== Whole-cell proteome of Saccharomyces cerevisiae expressing human ABL1 kinase (rows 1–264 of 2113) ==

Baker's yeast was engineered to express full-length human ABL1, a non-receptor tyrosine kinase, from a copper-inducible promoter, with expression switched on by adding copper sulfate to the culture. Yeast has no bona fide tyrosine kinase signalling of its own, so its proteome can serve as a living substrate for a single human tyrosine kinase. This is the unenriched whole-cell lysate set aside before phosphotyrosine peptide enrichment, so it reflects overall protein abundance in these cells rather than phosphorylation.

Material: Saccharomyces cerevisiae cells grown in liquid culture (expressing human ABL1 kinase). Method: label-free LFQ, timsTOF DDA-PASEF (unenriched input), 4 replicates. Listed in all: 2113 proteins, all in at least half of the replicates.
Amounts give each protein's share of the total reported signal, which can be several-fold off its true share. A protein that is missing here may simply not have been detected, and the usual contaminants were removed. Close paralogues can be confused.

Gene name	Name	Share (ppm)	Detected in
GPM1	Phosphoglycerate mutase 1	22000	4/4
PDC1	Pyruvate decarboxylase isozyme 1	16000	4/4
PGK1	Phosphoglycerate kinase	14000	4/4
TDH3	Glyceraldehyde-3-phosphate dehydrogenase 3	13000	4/4
CDC19	Pyruvate kinase 1	12000	4/4
MET17	Homocysteine/cysteine synthase	11000	4/4
ENO2	Enolase 2	11000	4/4
FBA1	Fructose-bisphosphate aldolase	9400	4/4
HYP2	Eukaryotic translation initiation factor 5A-1	9300	4/4
SOD1	Superoxide dismutase [Cu-Zn]	8000	4/4
BAT1	Branched-chain-amino-acid aminotransferase, mitochondrial	7700	4/4
TEF1	Elongation factor 1-alpha	7500	4/4
SAM2	S-adenosylmethionine synthase 2	7400	4/4
FAS1	Fatty acid synthase subunit beta	7300	4/4
ACT1	Actin	7200	4/4
PSA1	Mannose-1-phosphate guanyltransferase	6300	4/4
VMA2	V-type proton ATPase subunit B	6300	4/4
SSA1	Heat shock protein SSA1	6200	4/4
LYS9	Saccharopine dehydrogenase [NADP(+), L-glutamate-forming]	6200	4/4
STM1	Suppressor protein STM1	6100	4/4
ARG1	Argininosuccinate synthase	6000	4/4
RPS5	Small ribosomal subunit protein uS7	5600	4/4
HSP10	10 kDa heat shock protein, mitochondrial	5500	4/4
CPR1	Peptidyl-prolyl cis-trans isomerase	5400	4/4
MET6	5-methyltetrahydropteroyltriglutamate--homocysteine methyltransferase	5300	4/4
TIF1	ATP-dependent RNA helicase eIF4A	5200	4/4
TMA19	Translationally-controlled tumor protein homolog	5200	4/4
SHM2	Serine hydroxymethyltransferase, cytosolic	5000	4/4
AHP1	Peroxiredoxin AHP1	4900	4/4
BMH1	Protein BMH1	4800	4/4
YEF3	Elongation factor 3A	4800	4/4
CYS3	Cystathionine gamma-lyase	4700	4/4
FAS2	Fatty acid synthase subunit alpha	4500	4/4
RPS12	Small ribosomal subunit protein eS12	4400	4/4
HSC82	ATP-dependent molecular chaperone HSC82	4300	4/4
INO1	Inositol-3-phosphate synthase	4300	4/4
ILV2	Acetolactate synthase catalytic subunit, mitochondrial	4300	4/4
RPP0	Large ribosomal subunit protein uL10	4200	4/4
RPS3	Small ribosomal subunit protein uS3	4100	4/4
RPS21B	Small ribosomal subunit protein eS21B	4000	4/4
IPP1	Inorganic pyrophosphatase	3900	4/4
ATP2	ATP synthase subunit beta, mitochondrial	3900	4/4
RPS18B/RPS18A	Small ribosomal subunit protein uS13B	3900	4/4
YNL134C	Uncharacterized protein YNL134C	3900	4/4
CPA2	Carbamoyl phosphate synthase arginine-specific large chain	3900	4/4
ZEO1	Protein ZEO1	3800	4/4
RPS6B/RPS6A	Small ribosomal subunit protein eS6B	3800	4/4
EFT1	Elongation factor 2	3800	4/4
PGI1	Glucose-6-phosphate isomerase	3700	4/4
RPS17B/RPS17A	Small ribosomal subunit protein eS17B	3700	4/4
PDI1	Protein disulfide-isomerase	3700	4/4
ARG4	Argininosuccinate lyase	3600	4/4
POR1	Non-selective voltage-gated ion channel 1	3600	4/4
TPM1	Tropomyosin-1	3500	4/4
SSA2	Heat shock protein SSA2	3500	4/4
RPL4A	Large ribosomal subunit protein uL4A	3500	4/4
RPS20	Small ribosomal subunit protein uS10	3400	4/4
RPL20B/RPL20A	Large ribosomal subunit protein eL20B	3300	4/4
PDB1	Pyruvate dehydrogenase E1 component subunit beta, mitochondrial	3300	4/4
RPL17B	Large ribosomal subunit protein uL22B	3200	4/4
RPL25	Large ribosomal subunit protein uL23	3200	4/4
LEU4	2-isopropylmalate synthase	3200	4/4
GND1	6-phosphogluconate dehydrogenase, decarboxylating 1	3100	4/4
TDH1	Glyceraldehyde-3-phosphate dehydrogenase 1	3100	4/4
RNR4	Ribonucleoside-diphosphate reductase small chain 2	3000	4/4
SSB2	Ribosome-associated molecular chaperone SSB2	3000	4/4
CMD1	Calmodulin	3000	4/4
ADE3	C-1-tetrahydrofolate synthase, cytoplasmic	2900	4/4
RPS24B/RPS24A	Small ribosomal subunit protein eS24B	2900	4/4
HSP60	Heat shock protein 60, mitochondrial	2900	4/4
BAT2	Branched-chain-amino-acid aminotransferase, cytosolic	2900	4/4
RPL13B	Large ribosomal subunit protein eL13B	2800	4/4
LSP1	Sphingolipid long chain base-responsive protein LSP1	2700	4/4
ENO1	Enolase 1	2700	4/4
HXK2	Hexokinase-2	2700	4/4
ALD6	Magnesium-activated aldehyde dehydrogenase, cytosolic	2600	4/4
ARO4	Phospho-2-dehydro-3-deoxyheptonate aldolase, tyrosine-inhibited	2600	4/4
HOM6	Homoserine dehydrogenase	2600	4/4
HSP12	12 kDa heat shock protein	2600	4/4
HIS1	ATP phosphoribosyltransferase	2600	4/4
ATP1	ATP synthase subunit alpha, mitochondrial	2600	4/4
PMA1/PMA2	Plasma membrane ATPase 1	2600	4/4
IDP1	Isocitrate dehydrogenase [NADP], mitochondrial	2500	4/4
TPI1	Triosephosphate isomerase	2500	4/4
LYS20	Homocitrate synthase, cytosolic isozyme	2500	4/4
RPL2B/RPL2A	Large ribosomal subunit protein uL2B	2500	4/4
DUG1	Cys-Gly metallodipeptidase DUG1	2400	4/4
FPR1	FK506-binding protein 1	2400	4/4
GPD1	Glycerol-3-phosphate dehydrogenase [NAD(+)] 1	2400	4/4
CIT1	Citrate synthase, mitochondrial	2400	4/4
SSE1	Heat shock protein homolog SSE1	2400	4/4
RPS7B	Small ribosomal subunit protein eS7B	2400	4/4
GAL10	Bifunctional protein GAL10	2300	4/4
RPS14B	Small ribosomal subunit protein uS11B	2300	4/4
TKL1	Transketolase 1	2300	4/4
VMA1	V-type proton ATPase catalytic subunit A	2300	4/4
PFK2	ATP-dependent 6-phosphofructokinase subunit beta	2300	4/4
GPP1	Glycerol-1-phosphate phosphohydrolase 1	2300	4/4
RPL7B	Large ribosomal subunit protein uL30B	2300	4/4
RPL22A	Large ribosomal subunit protein eL22A	2300	4/4
RPL5	Large ribosomal subunit protein uL18	2300	4/4
TY1B-JR2	Transposon Ty1-JR2 Gag-Pol polyprotein	2300	4/4
MDH1	Malate dehydrogenase, mitochondrial	2200	4/4
EXG1	Glucan 1,3-beta-glucosidase I/II	2200	4/4
EFB1	Elongation factor 1-beta	2200	4/4
GAL7	Galactose-1-phosphate uridylyltransferase	2200	4/4
LYS2	L-2-aminoadipate reductase	2100	4/4
TAL1	Transaldolase	2100	4/4
SER1	Phosphoserine aminotransferase	2100	4/4
MMF1	Protein MMF1, mitochondrial	2100	4/4
RPS19B/RPS19A	Small ribosomal subunit protein eS19B	2100	4/4
HSP104	Heat shock protein 104	2100	4/4
RPL31B	Large ribosomal subunit protein eL31B	2100	4/4
RPS22B/RPS22A	Small ribosomal subunit protein uS8B	2100	4/4
YHB1	Flavohemoprotein	2100	4/4
COF1	Cofilin	2000	3/4
VMA4	V-type proton ATPase subunit E	2000	4/4
ERG10	Acetyl-CoA acetyltransferase	2000	4/4
PRX1	Peroxiredoxin PRX1, mitochondrial	2000	4/4
BGL2	Glucan 1,3-beta-glucosidase	2000	4/4
CYS4	Cystathionine beta-synthase	2000	4/4
RPS16B/RPS16A	Small ribosomal subunit protein uS9B	2000	4/4
RPL11B/RPL11A	Large ribosomal subunit protein uL5B	1900	4/4
SSC1	Import motor subunit, mitochondrial	1900	4/4
ARG5,6	Protein ARG5,6, mitochondrial	1900	4/4
CDC48	Cell division control protein 48	1900	4/4
RPS9B	Small ribosomal subunit protein uS4B	1900	4/4
ARO3	Phospho-2-dehydro-3-deoxyheptonate aldolase, phenylalanine-inhibited	1900	4/4
MET10	Sulfite reductase [NADPH] flavoprotein component	1900	4/4
RPS25A/RPS25B	Small ribosomal subunit protein eS25A	1900	4/4
WTM1	Transcriptional modulator WTM1	1900	4/4
COX4	Cytochrome c oxidase subunit 4, mitochondrial	1900	4/4
RPL12B/RPL12A	Large ribosomal subunit protein uL11B	1800	4/4
ADK1	Adenylate kinase	1800	4/4
LAP3	Cysteine proteinase 1, mitochondrial	1800	4/4
SER3	D-3-phosphoglycerate dehydrogenase 1	1800	4/4
GLK1	Glucokinase-1	1800	4/4
STI1	Heat shock protein STI1	1800	4/4
PAB1	Polyadenylate-binding protein, cytoplasmic and nuclear	1800	4/4
ERG20	Farnesyl pyrophosphate synthase	1800	4/4
YDL124W	NADPH-dependent alpha-keto amide reductase	1800	4/4
DED81	Asparagine--tRNA ligase, cytoplasmic	1800	4/4
LYS21	Homocitrate synthase, mitochondrial	1800	4/4
RPL8A	Large ribosomal subunit protein eL8A	1800	4/4
ADH1	Alcohol dehydrogenase 1	1800	4/4
URA2	Multifunctional protein URA2	1800	4/4
TSA1	Peroxiredoxin TSA1	1700	4/4
TRX2	Thioredoxin-2	1700	4/4
RPL6A	Large ribosomal subunit protein eL6A	1700	4/4
QCR2	Cytochrome b-c1 complex subunit 2, mitochondrial	1700	4/4
PNC1	Nicotinamidase	1700	4/4
RPS1B	Small ribosomal subunit protein eS1B	1700	4/4
PEP4	Saccharopepsin	1700	4/4
SPE3	Spermidine synthase SPE3	1700	4/4
GRX1	Glutaredoxin-1	1700	4/4
ARP2	Actin-related protein 2	1700	4/4
HSP31	Glutathione-independent glyoxalase HSP31	1700	4/4
PIL1	Sphingolipid long chain base-responsive protein PIL1	1600	4/4
HIS4	Histidine biosynthesis trifunctional protein	1600	4/4
MET14	Adenylyl-sulfate kinase	1600	4/4
CDC37	Hsp90 co-chaperone Cdc37	1600	4/4
MRP8	Uncharacterized protein MRP8	1600	4/4
ADE17	Bifunctional purine biosynthesis protein ADE17	1600	4/4
RTN1	Reticulon-like protein 1	1600	4/4
RPS8B/RPS8A	Small ribosomal subunit protein eS8B	1600	4/4
RPS7A	Small ribosomal subunit protein eS7A	1600	4/4
GAL1	Galactokinase	1600	4/4
ARO8	Aromatic/aminoadipate aminotransferase 1	1600	4/4
MLC1	Myosin light chain 1	1600	4/4
TRP2	Anthranilate synthase component 1	1600	4/4
SSZ1	Ribosome-associated complex subunit SSZ1	1600	4/4
SAH1	Adenosylhomocysteinase	1500	4/4
ASN1	Asparagine synthetase [glutamine-hydrolyzing] 1	1500	4/4
RPP2A	Large ribosomal subunit protein P2A	1500	3/4
RPL9B	Large ribosomal subunit protein uL6B	1500	4/4
YMR226C	NADP-dependent 3-hydroxy acid dehydrogenase	1500	4/4
RPL27A/RPL27B	Large ribosomal subunit protein eL27A	1500	4/4
DLD3	D-2-hydroxyglutarate--pyruvate transhydrogenase DLD3	1500	4/4
PFY1	Profilin	1500	4/4
RPS27B/RPS27A	Small ribosomal subunit protein eS27B	1500	4/4
RPS0B/RPS0A	Small ribosomal subunit protein uS2B	1500	4/4
RPL26B/RPL26A	Large ribosomal subunit protein uL24B	1400	4/4
GCY1	Glycerol 2-dehydrogenase (NADP(+))	1400	4/4
LYS12	Homoisocitrate dehydrogenase, mitochondrial	1400	4/4
ACC1	Acetyl-CoA carboxylase	1400	4/4
PST2	Protoplast secreted protein 2	1400	4/4
BMH2	Protein BMH2	1400	4/4
ACO2	Homocitrate dehydratase, mitochondrial	1400	4/4
EGD2	Nascent polypeptide-associated complex subunit alpha	1400	3/4
HOM3	Aspartokinase	1400	4/4
GUS1	Glutamate--tRNA ligase, cytoplasmic	1400	4/4
RPP2B	Large ribosomal subunit protein P2B	1400	4/4
PBY1	Probable tubulin--tyrosine ligase PBY1	1400	4/4
KAR2	Endoplasmic reticulum chaperone BiP	1400	4/4
GVP36	Protein GVP36	1400	4/4
SCW4	Probable family 17 glucosidase SCW4	1300	4/4
ILV5	Ketol-acid reductoisomerase, mitochondrial	1300	4/4
NAP1	Nucleosome assembly protein	1300	4/4
ADE57	Bifunctional purine biosynthetic protein ADE5,7	1300	4/4
NOP58	Nucleolar protein 58	1300	4/4
GRS1	Glycine--tRNA ligase 1, mitochondrial	1300	4/4
ACS2	Acetyl-coenzyme A synthetase 2	1300	4/4
HXK1	Hexokinase-1	1300	4/4
RPL10	Large ribosomal subunit protein uL16	1300	4/4
RPL19B/RPL19A	Large ribosomal subunit protein eL19	1300	4/4
SAR1	Small COPII coat GTPase SAR1	1300	4/4
RPL23B/RPL23A	Large ribosomal subunit protein uL14B	1300	4/4
ADO1	Adenosine kinase	1300	4/4
PYC1	Pyruvate carboxylase 1	1300	4/4
PET10	Protein PET10	1200	4/4
SGT2	Small glutamine-rich tetratricopeptide repeat-containing protein 2	1200	4/4
PHO88	SRP-independent targeting protein 3	1200	4/4
YLR179C	Uncharacterized protein YLR179C	1200	4/4
SIS1	Protein SIS1	1200	4/4
BIO4	Dethiobiotin synthetase	1200	4/4
GUK1	Guanylate kinase	1200	4/4
ADE12	Adenylosuccinate synthetase	1200	4/4
ERG13	Hydroxymethylglutaryl-CoA synthase	1200	4/4
RPS4B/RPS4A	Small ribosomal subunit protein eS4B	1200	4/4
FUM1	Fumarate hydratase, mitochondrial	1200	4/4
COX6	Cytochrome c oxidase subunit 6, mitochondrial	1200	4/4
RPS13	Small ribosomal subunit protein uS15	1200	3/4
ACO1	Aconitate hydratase, mitochondrial	1200	4/4
HOM2	Aspartate-semialdehyde dehydrogenase	1200	4/4
RPS15	Small ribosomal subunit protein uS19	1200	4/4
DCS1	m7GpppX diphosphatase	1200	4/4
CPS1	Carboxypeptidase S	1200	4/4
HSP26	Heat shock protein 26	1200	4/4
RPL35B/RPL35A	Large ribosomal subunit protein uL29B	1200	4/4
FAA1	Long-chain-fatty-acid--CoA ligase 1	1200	4/4
RPL6B	Large ribosomal subunit protein eL6B	1100	4/4
CDC60	Leucine--tRNA ligase, cytoplasmic	1100	4/4
LEU1	3-isopropylmalate dehydratase	1100	4/4
ZWF1	Glucose-6-phosphate 1-dehydrogenase	1100	4/4
ILV3	Dihydroxy-acid dehydratase, mitochondrial	1100	4/4
PDX3	Pyridoxamine 5'-phosphate oxidase	1100	4/4
ALD4	Potassium-activated aldehyde dehydrogenase, mitochondrial	1100	4/4
OYE2	NADPH dehydrogenase 2	1100	4/4
YNR034W-A	Uncharacterized protein YNR034W-A	1100	4/4
COR1	Cytochrome b-c1 complex subunit 1, mitochondrial	1100	4/4
ILV1	Threonine dehydratase, mitochondrial	1100	4/4
LSC2	Succinate--CoA ligase [ADP-forming] subunit beta, mitochondrial	1100	4/4
RNR2	Ribonucleoside-diphosphate reductase small chain 1	1100	4/4
PFK1	ATP-dependent 6-phosphofructokinase subunit alpha	1100	4/4
ADE1	Phosphoribosylaminoimidazole-succinocarboxamide synthase	1100	4/4
RPL16B	Large ribosomal subunit protein uL13B	1000	4/4
RPL28	Large ribosomal subunit protein uL15	1000	4/4
PRE10	Probable proteasome subunit alpha type-7	1000	4/4
APE2	Aminopeptidase 2, mitochondrial	1000	4/4
VPS1	Vacuolar protein sorting-associated protein 1	1000	4/4
YDR341C	Arginine--tRNA ligase, cytoplasmic	1000	4/4
SAC6	Fimbrin	1000	4/4
ALA1	Alanine--tRNA ligase, mitochondrial	1000	4/4
FRD1	Fumarate reductase 1	1000	4/4
ARG3	Ornithine carbamoyltransferase	990	4/4
GRX2	Glutaredoxin-2	970	4/4
ZUO1	Zuotin	960	4/4
PET9	ADP,ATP carrier protein 2	960	4/4
TRP5	Tryptophan synthase	950	4/4
LYS4	Homoaconitase, mitochondrial	950	4/4
AAT2	Aspartate aminotransferase, cytoplasmic	950	4/4
DAK1	Dihydroxyacetone kinase 1	950	4/4
YNK1	Nucleoside diphosphate kinase	940	4/4
SBA1	Co-chaperone protein SBA1	930	4/4

Glycolytic and fermentative enzymes lead the list, including phosphoglycerate mutase GPM1, pyruvate decarboxylase PDC1, PGK1, TDH3, pyruvate kinase CDC19, ENO2 and FBA1, as expected for yeast growing on glucose. Enzymes of sulfur amino acid and methionine metabolism (MET17, SAM2, MET6, CYS3) also rank high, alongside translation factors and ribosomal proteins. Values are each protein's share of the total measured intensity, not absolute amounts.